Title: PI 18:0_20:4;O2

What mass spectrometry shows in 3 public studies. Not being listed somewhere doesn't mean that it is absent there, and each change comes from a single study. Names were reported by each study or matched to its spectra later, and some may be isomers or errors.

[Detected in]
  MDA-MB-231 cells (Homo sapiens)  1 study
  MIA PaCa-2 cells (Homo sapiens)  1 study

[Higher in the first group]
  1 µM RSL3 vs DMSO, 2 h — human MDA-MB-231 breast cancer cells — 1.7× (n=5)
  10 µM RSL3 vs DMSO, 2 h — human MDA-MB-231 breast cancer cells — 2.8× (n=6)
  1 µM RSL3 vs DMSO, 2 h, in control shRNA cells — human MDA-MB-231 breast cancer cells — 2.1× (n=3)
  10 µM RSL3 vs DMSO, 2 h, in control shRNA cells — human MDA-MB-231 breast cancer cells — 2.1× (n=3)
  1 µM RSL3 (2 h) vs DMSO — human MDA-MB-231 breast cancer cells — 4.2× (n=6)
  1 µM compound 1 (2 h) vs DMSO — human MDA-MB-231 breast cancer cells — 15× (n=3)
  3 µM compound 1 (2 h) vs DMSO — human MDA-MB-231 breast cancer cells — 22× (n=3)
  10 µM compound 1 (2 h) vs DMSO — human MDA-MB-231 breast cancer cells — 37× (n=3); this study has 3 more such comparisons

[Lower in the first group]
  Zeb1 knockdown vs control shRNA, DMSO, 2 h — human MDA-MB-231 breast cancer cells — 15× (n=3)
  Zeb1 knockdown vs control shRNA, 1 µM RSL3, 2 h — human MDA-MB-231 breast cancer cells — 26× (n=3)
  RSL3 plus ferrostatin-1 vs RSL3 alone, 1 µM RSL3 for 2 h — human MDA-MB-231 breast cancer cells — 4.3× (n=3)